## WNT5B, Protein Wnt-5b, Homo sapiens

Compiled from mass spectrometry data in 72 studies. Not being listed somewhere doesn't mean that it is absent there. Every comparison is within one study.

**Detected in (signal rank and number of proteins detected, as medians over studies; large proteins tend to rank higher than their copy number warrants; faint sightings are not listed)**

  lens capsule [rank 440 of 700 (2 studies, 330 to 540)]
  IMR-90 cells [rank 2000 of 7500 (1 study)]
  neural stem cell spheroids [rank 1300 of 2600 (1 study)]
  JJN-3 cells [rank 2500 of 8400 (1 study)]
  gingival fibroblasts (Homo sapiens with Human alphaherpesvirus 1) [rank 2000 of 5200 (1 study)]
  MRC-5 cells (Homo sapiens with Simian adenovirus Y25 with Severe acute respiratory syndrome coronavirus 2) [rank 2500 of 5900 (1 study)]
  MRC-5 cells [rank 2600 of 5900 (1 study)]
  skin fibroblasts [rank 2400 of 4500 (3 studies, 1600 to 2400)]
  HFFF-TERT fibroblasts (Homo sapiens with human cytomegalovirus) [rank 2800 of 5800 (1 study)]
  bone marrow mesenchymal stem cells [rank 3100 of 7100 (1 study)]
  hTERT RPE-1 cells [rank 3100 of 7100 (3 studies, 1900 to 3500)]
  HFFF2 cells [rank 3300 of 6700 (1 study)]
  cardiac fibroblasts [rank 2600 of 3900 (1 study)]
  fibroblasts [rank 3600 of 7000 (4 studies, 2700 to 4300)]
  iPSC-derived endothelial cells [rank 3600 of 6700 (1 study)]
  dermal fibroblasts [rank 3300 of 5800 (4 studies, 2500 to 3900)]
  dental pulp stem cells [rank 2900 of 4400 (1 study)]
  mesenchymal stem cells [rank 3800 of 6800 (1 study)]
  Flp-In T-REx 293 cells [rank 4200 of 8300 (1 study)]
  cerebral organoids [rank 4200 of 7700 (2 studies, 3900 to 4400)]
  choroid plexus organoids [rank 4000 of 6300 (1 study)]
  telencephalic organoids [rank 3900 of 5900 (1 study)]
  DKFZ-BT40 cells [rank 3800 of 5600 (1 study)]
  valve interstitial cells [rank 4500 of 7600 (1 study)]
  MM.1S cells [rank 4700 of 8300 (1 study)]
  foreskin fibroblasts [rank 4900 of 9000 (1 study)]
  fibroblasts (Homo sapiens with Murine respirovirus) [rank 4400 of 7300 (1 study)]
  astrocytes [rank 3900 of 5600 (1 study)]
  osteoblasts [rank 4400 of 7100 (1 study)]
  iPSC-derived cardiac cells [rank 4400 of 6800 (1 study)]
  iPSC-derived cardiomyocytes [rank 5800 of 11000 (1 study)]
  HFFF-TERT fibroblasts (Homo sapiens with Human betaherpesvirus 5) [rank 5000 of 7800 (1 study)]
  trophectoderm-like cells [rank 5300 of 8600 (1 study)]
  osteosarcoma cells [rank 4900 of 7100 (1 study)]
  1BR3-hTERT cells [rank 5100 of 7400 (1 study)]
  kidney tubular epithelial cells [rank 5800 of 9200 (1 study)]
  embryoid bodies [rank 6000 of 9000 (1 study)]

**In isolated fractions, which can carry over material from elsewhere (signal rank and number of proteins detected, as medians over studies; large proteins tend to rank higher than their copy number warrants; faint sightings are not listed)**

  UM-UC-3 cells, extracellular matrix [rank 28 of 650 (1 study)]
  RPE-1 cells, cell-derived extracellular matrix [rank 97 of 1200 (1 study)]
  iPSC-derived cardiac fibroblast matrix, decellularized extracellular matrix [rank 250 of 5700 (1 study)]
  dermal fibroblasts, extracellular matrix [rank 140 of 1400 (1 study)]
  J82 cells, extracellular matrix [rank 120 of 430 (1 study)]
  amniotic fluid, extracellular vesicles [rank 460 of 3400 (1 study)]
  kidney organoids, extracellular matrix [rank 710 of 3500 (1 study)]
  IMR-90 cells, insoluble fraction [rank 1400 of 7300 (1 study)]
  IMR-90 cells, soluble fraction [rank 1800 of 7100 (1 study)]
  fibroblasts, organelles [rank 1900 of 6700 (1 study)]

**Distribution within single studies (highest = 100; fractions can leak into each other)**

  RPE1 cells 100, U2OS cells 6, HEK293T cells 3, HCT116 cells 2
  HLE cells 100, HLF cells 77, PH5CH hepatocytes 12, SNU-182 cells 3, down to PLC/PRF/5 cells 1
  HLE cells 100, HLF cells 77, PH5CH-LTm cells 30, PH5CM-LTb1 cells 12, down to PLC/PRF/5 cells 1
  GIN31 cells membranes 100, GIN8 cells membranes 49, GIN28 cells membranes 39

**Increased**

  extracellular vesicles from conditioned medium of human bone marrow mesenchymal stromal cells vs extracellular vesicles prepared from unconditioned platelet lysate-supplemented culture medium | active MSC-EV preparations vs platelet lysate EV control | 16-fold (n=3)
  embryoid bodies differentiated from human H9 embryonic stem cells vs human H9 embryonic stem cells | embryoid body differentiation vs undifferentiated stem cells | 1.3-fold (n=3)
  human HFFF-TERT fibroblasts | MG132 (from 2 h after infection) vs no MG132, in vaccinia virus infection at 12 h | 1.4-fold (n=3)
  serum-free conditioned medium of human HTB94 chondrosarcoma cells | ADAM15 siRNA knockdown vs non-targeting control siRNA | 1.5-fold (n=3)
  human hTERT RPE-1 retinal pigment epithelial cells | ionizing radiation-induced senescence vs proliferating cells | 2-fold (n=4)
  induced hepatocytes differentiated from human iPSCs in culture vs human induced pluripotent stem cells | induced hepatocytes vs iPSCs, both control | 1.8-fold (n=5)
  human iPSC-derived endothelial cells vs human induced pluripotent stem cells | iPSC-derived endothelial cells (day 21) vs undifferentiated iPSCs | quantified only in iEC (n=3)
  human KOLF2.1J iPSCs differentiated into neurons in culture | day 21 of neuronal differentiation vs undifferentiated iPSCs | 2.5-fold (n=5)
  human KOLF2.1J iPSCs differentiated into neurons in culture | day 28 of neuronal differentiation vs undifferentiated iPSCs | 3.7-fold (n=5)
  human LX2 hepatic stellate cells | TGFb vs serum-free medium alone | 2.7-fold (n=3)
  human LX-2 hepatic stellate cell line lysates | TGF-β1 vs untreated | 2-fold (n=6)
  3D neural stem cell spheroids derived from human SBAD2 iPSCs by neural induction vs human SBAD2 induced pluripotent stem cells | day 21 neural stem cells vs day 0 iPSCs | quantified only in D21 control (n=5)
  human RPE1 cells arrested in G1 with palbociclib | palbociclib alone (enlarged) vs palbociclib plus Torin1 for 6 days | 2.8-fold (n=3)
  human RPE1 cells arrested in G1 with palbociclib | enlarged cells vs contact-inhibited cells, both in palbociclib for 6 days | 1.8-fold (n=3)
  in vitro differentiated human SGBS adipocytes | 10 µM TBBPA vs DMSO (8 days) | 2-fold (n=4)
  in vitro differentiated human SGBS adipocytes | 10 µM TCBPA vs DMSO (8 days) | 2.2-fold (n=4)
  human SK-HEP-1 hepatocellular carcinoma cells | 3D culture vs 2D culture | 2-fold (n=4)

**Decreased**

  human HEK293 wild-type cells | hypoxia (1% O2, 1 week) vs normoxia (21% O2) | 8.4-fold (n=3)
  human HEK cells with inducible His-tagged SPG7 | doxycycline-induced SPG7 E409Q vs uninduced (DMSO) | 2.7-fold (n=5)
  human HFFF-TERT fibroblasts | vaccinia virus 12 h vs 18 h mock | 1.4-fold (n=3)
  human HMC3 microglial cells | narciclasine (24 h) vs DMSO | 1.6-fold (n=3)
  proliferative early-passage human IMR90 lung fibroblasts | serum starvation (0.01% FBS, 1 day) vs complete medium | 2.3-fold (n=3)
  human iPSC-derived cells carrying doxycycline-inducible NGN2, cultured feeder-free | day 7 of neuronal induction vs undifferentiated iPSCs | quantified only in iPSC (n=3)
  human induced pluripotent stem cells 201B7 vs human dermal fibroblasts HDF1388 in culture | iPSC 201B7 vs parental dermal fibroblasts | quantified only in Fibroblasts (n=3)
  human JMSU1 bladder cancer cells | erdafitinib-resistant vs parental | 3.2-fold (n=3)
  human LX2 hepatic stellate cells | A-83-01 vs no inhibitor, both with TGFb | 2.2-fold (n=3)
  human LX2 hepatic stellate cells | 25% cell-free amniotic fluid vs none, both with TGFb | 2.5-fold (n=3)
  human MM1.S multiple myeloma cells | dexamethasone plus spironolactone 10 µM vs solvent control | 1.7-fold (n=4)
  human PaTu-8988T pancreatic cancer cells | 5 uM brequinar (24 h) vs DMSO | 4.2-fold (n=3)
  in vitro differentiated human SGBS adipocytes | rosiglitazone vs DMSO (8 days) | 1.6-fold (n=3)
  in vitro differentiated human SGBS adipocytes | 10 µM TBBPS vs DMSO (8 days) | 1.6-fold (n=4)
  intact dorsal forebrain-enriched telencephalic organoids grown from human H9 embryonic stem cells | day 60 vs day 40 | 1.7-fold (n=3)
  human naive pluripotent stem cells differentiated in 2D culture toward trophectoderm | 2% DMSO vs N2B27 medium without DMSO | 5.5-fold

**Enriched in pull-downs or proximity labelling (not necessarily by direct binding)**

  streptavidin pull-downs from human RCC4 clear cell renal carcinoma cells expressing TurboID fusions | HILPDA-TurboID pull-down vs NES-TurboID pull-down | quantified only in HILPDA bait (n=2)
  streptavidin pull-downs from human U87MG glioma cells | endocytosed biotinylated capture vs control capture, hypoxia | 5.1-fold (n=3)

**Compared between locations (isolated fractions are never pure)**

  Homo sapiens | foreskin fibroblasts vs H9 embryonic stem cells | 2.4-fold higher (n=3)
  Homo sapiens | HLE cells vs PH5CH hepatocytes | 7.7-fold higher (n=3)
  extracellular vesicles from human MDA-MB-231 breast cancer cells | MoVes vs small EVs | 4-fold lower (n=3)